**Macaca mulatta QDPR – Dihydropteridine reductase [F6TQR0]**

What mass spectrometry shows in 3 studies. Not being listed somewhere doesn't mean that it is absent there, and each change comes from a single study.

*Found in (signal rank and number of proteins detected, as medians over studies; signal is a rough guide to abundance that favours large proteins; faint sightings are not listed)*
hippocampus  no. 180 of 5800 (1 study)
primary visual cortex  no. 85 of 1200 (1 study)
dorsolateral prefrontal cortex  no. 94 of 1100 (1 study)
hypothalamus  no. 240 of 6100 (1 study)
entorhinal cortex  no. 120 of 1300 (1 study)
liver  no. 260 of 4900 (1 study)
supramarginal gyrus  no. 410 of 6200 (1 study)
kidney  no. 430 of 5900 (1 study)
superior temporal gyrus  no. 480 of 6000 (1 study)
adrenal gland  no. 530 of 7100 (1 study)
frontal pole  no. 550 of 6000 (1 study)
pituitary gland  no. 650 of 7200 (1 study)
skeletal muscle  no. 390 of 2000 (1 study)
carotid artery  no. 600 of 4500 (1 study)
fallopian tube  no. 790 of 6400 (1 study)
aortic arch  no. 760 of 4800 (1 study)
facial skin  no. 660 of 3400 (1 study)
thyroid gland  no. 830 of 5000 (1 study)
skin of back  no. 900 of 5300 (1 study)
uterus  no. 870 of 4800 (1 study)
thymus  no. 1000 of 6800 (1 study)
heart  no. 760 of 3300 (1 study)
seminal plasma  no. 560 of 1600 (1 study)
ileocecum  no. 1000 of 5300 (1 study)
ovary  no. 930 of 4400 (1 study)
stomach  no. 1100 of 6600 (1 study)
femoral artery  no. 870 of 3500 (1 study)
lung  no. 1200 of 6200 (1 study)
duodenum  no. 1200 of 5900 (1 study)
pancreas  no. 1100 of 5300 (1 study)
cecum  no. 1300 of 6500 (1 study)
femoral vein  no. 940 of 3300 (1 study)
spleen  no. 1400 of 6400 (1 study)

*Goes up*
elderly (23-27 years) vs juvenile (3 years), in supramarginal gyrus of the brain of female rhesus macaques: 2.2-fold (n=4)